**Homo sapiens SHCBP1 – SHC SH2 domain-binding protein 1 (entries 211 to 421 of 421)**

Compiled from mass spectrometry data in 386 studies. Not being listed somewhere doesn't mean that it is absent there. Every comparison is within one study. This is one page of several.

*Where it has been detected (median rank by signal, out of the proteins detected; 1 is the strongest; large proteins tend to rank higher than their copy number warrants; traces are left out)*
IMR-90 cells [rank 4700 of 7500 (1 study)]
embryoid bodies [rank 5300 of 9500 (1 study)]
urothelial cells [rank 4700 of 7500 (1 study)]
KYSE-270 cells [rank 5000 of 8300 (1 study)]
PEO1 cells [rank 4400 of 6300 (1 study)]
SU.86.86 cells [rank 4900 of 7900 (1 study)]
HFFF-TERT fibroblasts (Homo sapiens with human cytomegalovirus) [rank 4800 of 7300 (1 study)]
Huh7 cells (Homo sapiens with MERS coronavirus) [rank 4600 of 6900 (1 study)]
HEK293 Flp-In cells [rank 5100 of 8400 (1 study)]
KM12SM cells [rank 4600 of 6700 (1 study)]
A-498 cells [rank 4800 of 7400 (1 study)]
LS180 cells [rank 5900 of 11000 (1 study)]
RC-K8 cells [rank 5000 of 7800 (1 study)]
OVCAR-3 cells [rank 5300 of 8700 (2 studies, 4000 to 6500)]
fibroblasts (Homo sapiens with human cytomegalovirus) [rank 4600 of 6600 (1 study)]
EBC-1 cells [rank 4800 of 7100 (1 study)]
MD55A3 cells [rank 5200 of 7700 (1 study)]
embryonic stem cells [rank 5800 of 8900 (1 study)]
prostate cancer cells [rank 6100 of 9600 (1 study)]
ARPE-19 cells [rank 5700 of 8300 (1 study)]

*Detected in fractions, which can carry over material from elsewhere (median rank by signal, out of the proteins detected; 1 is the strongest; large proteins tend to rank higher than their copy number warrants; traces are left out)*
Jurkat cells, extracellular vesicles [rank 220 of 4600 (1 study)]
MOLM-14 cells, extracellular vesicles [rank 310 of 2800 (1 study)]
HEK293T cells, extracellular vesicles [rank 570 of 4200 (1 study)]
fibroblasts, nucleus (Homo sapiens with Murine respirovirus) [rank 910 of 6600 (1 study)]
fibroblasts, nucleus [rank 1000 of 6600 (1 study)]
KE-37 cells, centrosomes [rank 770 of 3000 (1 study)]
H1299 cells, nuclear inclusions [rank 940 of 3300 (1 study)]
fibroblasts, cytosol [rank 1300 of 6100 (1 study)]
Huh7 cells, nucleus [rank 1200 of 4200 (1 study)]
fibroblasts, cytosol (Homo sapiens with Murine respirovirus) [rank 1500 of 5900 (1 study)]

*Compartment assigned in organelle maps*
cytosol [U2OS cells, NCI-H2009 cells, Flp-In 293 cells, SGBS preadipocytes]
cytosol, including cytoskeleton [HCC827 cells, NCI-H322 cells, U251 cells]

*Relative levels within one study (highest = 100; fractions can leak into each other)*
HCC1954 cells 100, HCC1937 cells 83, BT-549 cells 79, HCC70 cells 62, down to MCF7 cells 30
BT-20 cells 100, HCC38 cells 86, CAL-51 cells 59, HCC1143 cells 54, down to HCC1419 cells 36
HCC1937 cells 100, BT-549 cells 98, MDA-MB-231 cells 88, MDA-MB-468 cells 85, down to SUM185PE cells 53
SKM-1 cells 100, HEL92.1.7 cells 88, THP-1 cells 81, ML-2 cells 72, down to Kasumi-1 cells 14
RPE1 cells 100, HCT116 cells 85, U2OS cells 78, HEK293T cells 30
HLE cells 100, HLF cells 91, PH5CH hepatocytes 64, SNU-387 cells 40, down to SNU-182 cells 10
BLM cells 100, NCI-H1975 cells 64, NCI-H2030 cells 63, SK-MEL-147 cells 61, down to MCF7 cells 15
MIA PaCa-2 cells 100, PANC-1 cells 89, AsPC-1 cells 29, SW1990 cells 27, down to HPAC cells 9
U2OS cells 100, MCF7 cells 75, Jurkat cells 40, A549 cells 38, down to LNCaP cells 4
HLE cells 100, HLF cells 91, PH5CM-LTb1 cells 80, PH5CH cells 63, down to SNU-182 cells 10
NCI-H1437 cells culture medium 100, NCI-H1975 cells culture medium 59, NCI-H23 cells culture medium 31
fractions of MDA-MB-231 cells: blebbisomes 100, motile vesicles 80, large extracellular vesicles 43, small extracellular vesicles 28

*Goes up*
human A375 melanoma cells; CR-1-31-B (10 nM, 36 h) vs DMSO: 2.2x (n=4)
primary B cells isolated from human peripheral blood and cultured; EBV infection (4 days) vs uninfected: 11x (n=3)
primary B cells isolated from human peripheral blood and cultured; EBV infection (7 days) vs uninfected: 7.8x (n=3)
primary B cells isolated from human peripheral blood and cultured; EBV infection (14 days) vs uninfected: 8x (n=3)
primary B cells isolated from human peripheral blood and cultured; EBV infection (28 days) vs uninfected: 6.6x (n=3)
human HCT116 colorectal cancer cells; BRG1 knockout after 8 months vs early time point: 1.6x (n=2)
human HEK293 Flp-In T-REx cells with tetracycline-induced KRAS-APEX2 fusion; KRAS G13D vs wild-type KRAS expression: 1.6x (n=3)
human HEK293 cells; COX6B1 knockout vs wild type: 1.8x (n=3)
human HEK293 cells; ATP5F1B knockout vs wild type: 1.7x (n=3)
human HEK293 wild-type cells; hypoxia (1% O2, 1 week) vs normoxia (21% O2): 2.3x (n=3)
human HEK293T cells; MLN4924 (2 µM, 6 h) vs DMSO: 1.6x (n=3)
human HEK293T cells; MLN4924 (2 µM, 24 h) vs DMSO: 2.8x (n=3)
human HEK293T cells; chronic heat stress 39 °C for 1 day vs 37 °C, wild type: 1.6x (n=3)
human HEK293T cells; MG132 vs DMSO in complete medium: 2.2x (n=4)
human HEK293T cells; MLN4924 vs DMSO in complete medium: 2.6x (n=4)
CD34-positive hematopoietic stem cells from mobilized peripheral blood of healthy donors, expanded in vitro; 14 days on 2D polystyrene vs day 0: 6.8x (n=4)
human hematopoietic stem cells cultured ex vivo; day 11 vs day 7 of culture: 4x (n=4)
human HFF-1 foreskin fibroblasts; HCMV infection (48 h) vs mock, in wild-type cells: 2.5x (n=4)
human HFF-1 foreskin fibroblasts; HCMV infection (72 h) vs mock, in wild-type cells: quantified only in WT HCMV 72h (n=4)
human HT-1080 cells; NCGC-6782 (1 µM, 24 h) vs DMSO: 1.9x (n=4)
human hTERT-RPE-1 cells synchronised with palbociclib; 6 h (S phase) vs 0 h after release from palbociclib arrest: 1.8x (n=2)
human hTERT-RPE-1 cells synchronised with palbociclib; 10 h (G2) vs 0 h after release from palbociclib arrest: 3.2x (n=2)
human hTERT-RPE-1 cells synchronised with palbociclib; 15 h (M/early G1) vs 0 h after release from palbociclib arrest: 4.9x (n=2)
H9 human embryonic stem cells differentiating into induced neurons by NGN2 induction; day 1 vs day 0 of neuronal differentiation: 1.4x (n=2)
human NGN3-inducible iPSC-derived neurons (NGN3m line) differentiated in culture; day 1 vs day 0 of doxycycline-induced NGN3 differentiation: 1.6x (n=3)
human K029A melanoma cells; pitavastatin plus GGPP vs pitavastatin alone, in BRAF-inhibitor resistant cells: 1.7x (n=3)
early-stage non-small cell lung cancer tumours; large cell carcinoma vs adenocarcinoma: 1.7x (n=22)
human MCF7 breast cancer cells; tamoxifen-resistant (TAMR) vs parental, both serum-starved and unstimulated: 2.8x (n=3)
human MDA-MB-231 breast cancer cells; actinomycin D (18 h) vs untreated: 1.9x (n=5)
human MDA-MB-231 breast cancer cells; CX-5461 (18 h) vs untreated: 2.3x (n=5)
human MDA-MB-468 breast cancer cells; CD44 siRNA knockdown vs control: 1.4x (n=3)
human MEL202 uveal melanoma cells with SF3B1 R625G mutation; talazoparib (50 nM, 48 h) vs DMSO: 1.7x (n=3)
human OPM2 multiple myeloma cells; 3 nM carfilzomib (16 h) vs DMSO: 1.4x (n=3)
human PaTu-8902 pancreatic cancer cells; 5 uM brequinar (24 h) vs DMSO: 1.4x (n=3)
human PaTu-8902 pancreatic cancer cells; 500 nM brequinar (7 days) vs DMSO: 1.6x (n=3)
human PaTu-8902 pancreatic cancer cells; 5 uM brequinar (7 days) vs DMSO: 1.7x (n=3)
human PC3 prostate cancer cells vs human RWPE-1 benign prostate epithelial cells; PC3 prostate cancer cells vs benign RWPE-1 cells, both in MEM: 1.9x (n=3)
human induced pluripotent stem cell-derived retinal pigment epithelium monolayers; 48 h after enzymatic dissociation vs undissociated monolayer: 4.3x (n=3)
human RPE1 cells arrested in G1 with palbociclib; palbociclib alone (enlarged) vs palbociclib plus Torin1 for 6 days: 1.9x (n=3)
human SK-N-BE2 neuroblastoma cells; VZV infection (48 h) vs uninfected: 1.7x (n=12)
human SUM159 breast cancer cells; MZ1-resistant vs parental: 1.6x (n=4)
human SW620 colorectal adenocarcinoma cells expressing HLA-A*03:01; chemotherapy vs DMSO: 1.8x (n=3)
human U251 glioblastoma cells; 10 µM ALGERNON (72 h) vs untreated: 1.5x (n=3)
human U251 glioblastoma cells under continuous temozolomide treatment; temozolomide for 6 days vs untreated: 1.5x (n=5)
human U-2 OS osteosarcoma cells; CPSF6 knockdown vs non-silencing control, both at 32 °C: 2.7x (n=4)
human U-2 OS osteosarcoma cells; 32 °C vs 37 °C in CPSF6 knockdown cells: 2.5x (n=4)
chromatin fraction of human U2OS ARH3 knockout cells; olaparib vs DMSO, both ARH3 knockout with 90 min H2O2: 2.1x (n=4)

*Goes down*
human 1BR3-hTERT immortalized fibroblasts; 6 Gy irradiation (48 h) vs untreated, in PBRM1 knockout cells: 3.1x (n=2)
human A375 melanoma cells; A922500 (DGAT1 inhibitor, 72 h) vs untreated: 1.6x (n=3)
human A375 melanoma cells; gemcitabine plus JNK-IN-8 vs gemcitabine alone: 1.8x (n=3)
human A375 melanoma cells; vemurafenib (24 h) vs untreated: quantified only in untreated (n=3)
human A375 melanoma cells; riboflavin-deficient vs 1 µM riboflavin medium, 144 h: 1.9x (n=5)
human A431 epidermoid carcinoma cells; gefitinib (48 h) vs untreated, both with control siRNA: 1.9x (n=3)
human A431 epidermoid carcinoma cells; gefitinib (48 h) vs untreated, both with BCL6 siRNA: 1.5x (n=3)
human A549 cells; PR8 virus with NS1 F103/M106 infection vs mock: 1.7x (n=6)
human A549 lung adenocarcinoma cells; bleomycin (60 ug/mL, 72 h) vs DMSO control: quantified only in DMSO control (n=5)
human A549 lung carcinoma cells; cisplatin vs dimethylformamide vehicle: 1.8x (n=5)
human A549 lung epithelial cells carrying an ISG15-promoter Renilla reporter (AIR cells); IFN-beta deltaS13 10x vs mock: 1.6x (n=3)
human A673 Ewing sarcoma cells with doxycycline-inducible EWSR1-FLI1 shRNA; doxycycline-induced EWSR1-FLI1 knockdown vs untreated: 2x (n=3)
differentiated polarized monolayers of human ARPE-19 cells; LPS (24 h) vs untreated: 1.6x (n=3)
human CD4+ T cells infected in vitro with wild-type HIV-1; tazemetostat vs DMSO, wild-type HIV-1 infection: 1.8x (n=6)
primary human intrahepatic cholangiocytes grown in culture; 3 µM Compound X (18 h) vs DMSO vehicle: 1.6x (n=3)
cultured human cells (FamC set); Torin vs DMSO: 1.4x (n=4)
cultured human cells (FamB set); Torin vs DMSO: 1.5x (n=4)
cultured human cells; FBL knockdown vs scrambled control, 96 h: 1.5x (n=3)
human DU145 prostate cancer cells; GC7 vs untreated: 1.6x (n=3)
embryoid bodies differentiated from human hi12 iPSCs vs human hi12 induced pluripotent stem cells; embryoid bodies vs iPSCs: 1.6x (n=3)
FACS-sorted erythroid cells from in vitro differentiation of human CD34+ hematopoietic stem and progenitor cells; orthochromatic stage vs polychromatophilic stage: 1.9x (n=4)
patient-derived GNS166 glioma stem cells cultured as adherent neural stem cell cultures; 5 µM FRB44 vs untreated: 2.3x (n=4)
patient-derived GNS166 glioma stem cells cultured as adherent neural stem cell cultures; 5 µM FRB56 vs untreated: 2.5x (n=4)
human HCC827 lung adenocarcinoma cells; gefitinib-resistant HCC827/GR vs parental HCC827: 2.2x (n=3)
human HCT116 colon cancer cells; 40 µM berberine vs DMSO control: quantified only in control (n=3, technical repeats)
human Flp-In T-REx HEK293 cells inducibly expressing V5-FLAG-tagged GCase or empty vector; E326K GCase overexpression vs empty vector: 1.5x (n=2)
human HEK293 cells; FLAG-UPF3A overexpression vs wild type: quantified only in wild type (n=4)
human HepG2 hepatoma cells; acetaminophen vs DMSO vehicle: 1.6x (n=3)
human HMC3 microglial cells; narciclasine (24 h) vs DMSO: 2x (n=3)
human HMC3 microglial cells; Torin2 (24 h) vs DMSO: 1.7x (n=3)
human Hs578T breast cancer cells; CD44 siRNA knockdown vs control: 1.5x (n=3)
human HT-1080 fibrosarcoma cells; miR-940 overexpression vs control pre-miR transfection: 3.6x (n=4)
human HT-1080 fibrosarcoma cells; RSL3 vs vehicle (DMSO): 1.6x (n=3)
human HT29 colorectal cancer cells; PHD2 and GSTP1 double knockout vs control: 2.4x (n=3)
NP-40-insoluble fraction of human IMR90 lung fibroblasts; replicative senescent vs proliferative: 2.2x (n=4)
NP-40-insoluble fraction of human IMR90 lung fibroblasts; replicative senescent vs proliferative, both ATP-supplemented: 2.2x (n=4)
NP-40-soluble fraction of human IMR90 lung fibroblasts; replicative senescent vs proliferative: 2.7x (n=4)
NP-40-soluble fraction of human IMR90 lung fibroblasts; replicative senescent vs proliferative, both ATP-supplemented: 2.5x (n=4)
total lysate of human IMR90 lung fibroblasts; replicative senescent vs proliferative: 2.2x (n=4)
proliferative early-passage human IMR90 lung fibroblasts; Inflachromene (5 days) vs untreated: quantified only in untreated (n=3)
proliferative early-passage human IMR90 lung fibroblasts; serum starvation (0.01% FBS, 1 day) vs complete medium: 5.6x (n=3)
proliferative early-passage human IMR90 lung fibroblasts; hydrogen peroxide (2 h, lysed 24 h later) vs untreated: 2.6x (n=3)
human IMR90 lung fibroblasts; replicative senescence vs proliferative cells: 2x (n=4)
human hiPSC-derived Ngn2-induced neurons vs human hiPSCs; Ngn2-induced neurons (18 days) vs hiPSCs: 3.8x (n=2)
H9 human embryonic stem cells differentiating into induced neurons by NGN2 induction; day 4 vs day 0 of neuronal differentiation: 2.5x (n=2)
H9 human embryonic stem cells differentiating into induced neurons by NGN2 induction; day 6 vs day 0 of neuronal differentiation: 3x (n=2)
H9 human embryonic stem cells differentiating into induced neurons by NGN2 induction; day 8 vs day 0 of neuronal differentiation: 3.8x (n=2)
H9 human embryonic stem cells differentiating into induced neurons by NGN2 induction; day 10 vs day 0 of neuronal differentiation: 3.5x (n=2)
H9 human embryonic stem cells differentiating into induced neurons by NGN2 induction; day 12 vs day 0 of neuronal differentiation: 3.3x (n=2)
human iPSC-derived cells carrying doxycycline-inducible NGN2, cultured feeder-free; day 7 of neuronal induction vs undifferentiated iPSCs: quantified only in iPSC (n=3)
human iPSC-derived cells carrying doxycycline-inducible NGN2, cultured feeder-free; day 14 of neuronal induction vs undifferentiated iPSCs: quantified only in iPSC (n=3)
human K029A melanoma cells; pitavastatin (24 h) vs DMSO, in BRAF-inhibitor resistant cells: 1.5x (n=3)
immortalized human KM155C25 skeletal muscle satellite cells; differentiation day 1 (24 h) vs proliferating myoblasts (day -1): 2.3x (n=3)
immortalized human KM155C25 skeletal muscle satellite cells; differentiation day 2 (48 h) vs proliferating myoblasts (day -1): 4.3x (n=3)
immortalized human KM155C25 skeletal muscle satellite cells; differentiation day 3 (72 h) vs proliferating myoblasts (day -1): 4x (n=3)
immortalized human KM155C25 skeletal muscle satellite cells; differentiation day 4 (96 h) vs proliferating myoblasts (day -1): 4.2x (n=3)
human LNCaP cells grown in charcoal-stripped serum medium; 10 nM R1881 vs ethanol vehicle: 5.4x (n=3)
human LNCaP cells; compound T (48 h) vs DMSO: 2.6x (n=3)
human MCF7 breast cancer cells; STARD7 shRNA knockdown vs control shRNA: quantified only in control (n=3)
human MDA-MB-231 breast cancer cells; CD44 siRNA knockdown vs control: 1.3x (n=3)
human MDA-MB-231 breast cancer cells; palbociclib (7 days) vs DMSO, in serum-containing medium: 2.9x (n=2)
human MDA-MB-231 breast cancer cells; palbociclib (7 days) vs DMSO, serum-free medium for the last 24 h: 2.5x (n=3)
Mel-167 circulating melanoma tumor cell line with doxycycline-inducible CTTN shRNA; doxycycline-induced CTTN knockdown vs uninduced: 3.3x (n=3)
human MIA PaCa-2 pancreatic cancer cells; JPH203 vs untreated: 1.6x (n=3)
human MM.1S multiple myeloma cells; palbociclib (24 h) vs DMSO: 2.6x (n=2)
human MM.1S multiple myeloma cells; YKL-06-102 (24 h) vs DMSO: 2.3x (n=2)
human MM1.S multiple myeloma cells; dexamethasone vs solvent control: 1.8x (n=4)
human MM.1S multiple myeloma cells; E14 (1 µM, 18 h) vs DMSO: 2.4x (n=4)
human MOLM-14 acute myeloid leukemia cells; 100 nM crenolanib vs DMSO control: 1.5x (n=3)
human MOLM-14 acute myeloid leukemia cells; crenolanib plus HPI-1 combination vs DMSO control: 3.9x (n=3)
extracellular vesicles secreted by human MOLM-14 acute myeloid leukemia cells; 100 nM crenolanib vs DMSO control: 2.5x (n=3)
extracellular vesicles secreted by human MOLM-14 acute myeloid leukemia cells; 10 nM crenolanib plus 50 nM HPI-1 vs DMSO control: 2x (n=3)
human NB1 neuroblastoma cells; ALKAL2 with lorlatinib vs ALKAL2 alone, 24 h: 1.6x (n=2)
human NCI-H1944 lung adenocarcinoma cells; IFN-γ (24 h) vs no IFN-γ, both with PTP4A1 siRNA: 1.3x (n=3)
human NCI-H1944 lung adenocarcinoma cells; IFN-γ (48 h) vs no IFN-γ, both with PTP4A1 siRNA: 1.6x (n=3)
human OMM2.5 uveal melanoma cells expressing Cas9 with a doxycycline-inducible CDS2 sgRNA; doxycycline-induced CDS2 knockout vs DMSO vehicle: 2.3x (n=3)
human PANC-1 pancreatic cancer cells; RMC-7977 (24 h) vs DMSO: 1.8x (n=3)
human PANC-1 pancreatic cancer cells; RMC-7977 (168 h) vs DMSO: 2.1x (n=3)
human pancreatic ductal adenocarcinoma cells; sotorasib (5 days) vs DMSO: 1.6x (n=3)
human PC3 cells; compound T (48 h) vs DMSO: 3.7x (n=3)
human POE Ewing sarcoma cells with doxycycline-inducible EWSR1-FLI1 shRNA; doxycycline-induced EWSR1-FLI1 knockdown vs untreated: 1.8x (n=3)
human ReNcell neural stem cells differentiated into neurons; day 3 vs day 0 of neuronal induction, 2D culture: 10x (n=2)
human ReNcell neural stem cells differentiated into neurons; day 8 vs day 0 of neuronal induction, 2D culture: 6.2x (n=2)
human ReNcell neural stem cells differentiated into neurons; day 18 vs day 0 of neuronal induction, 2D culture: 2.5x (n=2)
human ReNcell neural stem cells differentiated into neurons; day 3 vs day 0 of neuronal induction, 3D culture: 1.6x (n=2)
human RPE1 cells arrested in G1 with palbociclib; palbociclib 6 days vs 2 days: 1.8x (n=3)
human SH-SY5Y neuroblastoma cells; differentiation for 10 days vs undifferentiated, wild type: 32x (n=3)
human SW1222 colorectal cancer cells; acidic pH 6.4 vs pH 7.4, both in hypoxia: 1.6x (n=3)
chromatin fraction of human U2OS cells; H2O2 (60 min) vs untreated: 1.6x (n=4)
human UM-Chor1 chordoma cells expressing Cas9; TBXT-inhibiting DARPin D4 vs control DARPin E3_5, both with IGFBP3 knockout: quantified only in IGFBP3 KO (n=3)
human WI-38 fibroblast cells; aging vs control: 3.8x

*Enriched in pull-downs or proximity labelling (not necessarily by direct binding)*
co-immunoprecipitations from human A549-ACE2 cells; anti-SND1 pull-down vs IgG, uninfected cells: 2.3x (n=2)
RNA-binding protein pull-downs from human Jurkat T cells co-incubated with EVs from RBE cells; EV RNA-tagged pull-down vs control, 1 h co-incubation: 2.4x (n=3)
streptavidin pull-downs from human U2OS Flp-In T-REx cells expressing TurboID fusions, induced with tetracycline for 24 h; TurboID-Δ40p53α pull-down vs TurboID alone: 5.4x (n=3)

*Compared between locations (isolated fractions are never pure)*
Homo sapiens; immortalized HCMEC/D3 cells vs primary HBMVEC: 3.2x higher (n=3)
Homo sapiens; HepG2 cells vs PH5CH hepatocytes: 1.9x lower (n=3)
extracellular vesicles from conditioned medium of human Jurkat cells; 30,000 g pellet vs 10,000 g pellet: 2.3x lower (n=3)
extracellular vesicles from conditioned medium of human Jurkat cells; 100,000 g pellet vs 10,000 g pellet: 10x lower (n=3)
extracellular vesicles from human MDA-MB-231 breast cancer cells; MoVes vs small EVs: 3x higher (n=3)
Homo sapiens; RKO cells vs iPSCs: 1.9x higher (n=3)

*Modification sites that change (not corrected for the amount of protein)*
S273 phosphorylation (Q8NEM2): human NCI-H358 lung cancer cells; MRTX1257 (24 h) vs DMSO: 1.4x lower (n=4)
S273 phosphorylation (Q8NEM2): human RPE-1 retinal pigment epithelial cells; DYRK1A(WT)-SFB overexpression vs parental: 2.1x lower (n=4)
S273 phosphorylation (Q8NEM2): human RPE-1 retinal pigment epithelial cells; kinase-dead DYRK1A(K188R)-SFB vs wild-type DYRK1A-SFB overexpression: 2.2x higher (n=4)
S275 phosphorylation (Q8NEM2): human BL-2 Burkitt lymphoma cells; 30 min anti-IgM stimulation vs unstimulated, both with DMSO solvent: 2.1x higher (n=2)
S275 phosphorylation (Q8NEM2): human RPE-1 retinal pigment epithelial cells; DYRK1A(WT)-SFB overexpression vs parental: 2.4x lower (n=4)
S275 phosphorylation (Q8NEM2): human RPE-1 retinal pigment epithelial cells; kinase-dead DYRK1A(K188R)-SFB vs wild-type DYRK1A-SFB overexpression: 2x higher (n=4)
S42 phosphorylation (Q8NEM2): human NCI-H358 lung cancer cells; MRTX1257 (24 h) vs DMSO: 1.6x lower (n=4)
S42 phosphorylation (Q8NEM2): human MIA PaCa-2 pancreatic cancer cells; MRTX1257 (24 h) vs DMSO: 1.7x lower (n=4)
S42 phosphorylation (Q8NEM2): human retinal pigment epithelial cells; USP7 inhibitor (2 h) vs untreated: 1.4x lower (n=3)
S42 phosphorylation (Q8NEM2): human retinal pigment epithelial cells; USP7 inhibitor (4 h) vs untreated: 1.5x lower (n=2)
S42 phosphorylation (Q8NEM2): human RPE1 epithelial cells; DYRK1B-SFB overexpression (doxycycline, 36 h) vs DYRK1B control line: 1.3x lower (n=2)
S42 phosphorylation (Q8NEM2): human RPE-1 retinal pigment epithelial cells; DYRK1A(WT)-SFB overexpression vs parental: 3.1x lower (n=4)
S42 phosphorylation (Q8NEM2): human RPE-1 retinal pigment epithelial cells; kinase-dead DYRK1A(K188R)-SFB vs wild-type DYRK1A-SFB overexpression: 3.1x higher (n=4)
S44 phosphorylation (Q8NEM2): human NCI-H358 lung cancer cells; MRTX1257 (24 h) vs DMSO: 1.6x lower (n=4)
S44 phosphorylation (Q8NEM2): human NCI-H358 lung cancer cells; MRTX1257 (72 h) vs DMSO: 1.6x lower (n=4)
S44 phosphorylation (Q8NEM2): human PANC-1 pancreatic carcinoma cells; vvDD-IL2 vaccinia virus infection vs mock: 1.5x lower (n=4)
S47 phosphorylation (Q8NEM2): human PANC-1 pancreatic carcinoma cells; vvDD-IL2 vaccinia virus infection vs mock: 1.5x lower (n=4)
S634 phosphorylation (Q8NEM2): human retinal pigment epithelial cells; USP7 inhibitor (2 h) vs untreated: 1.5x lower (n=3)
S634 phosphorylation (Q8NEM2): human retinal pigment epithelial cells; USP7 inhibitor (4 h) vs untreated: 1.4x lower (n=2)
Y48 phosphorylation (Q8NEM2): human PANC-1 pancreatic carcinoma cells; vvDD-IL2 vaccinia virus infection vs mock: 1.5x lower (n=4)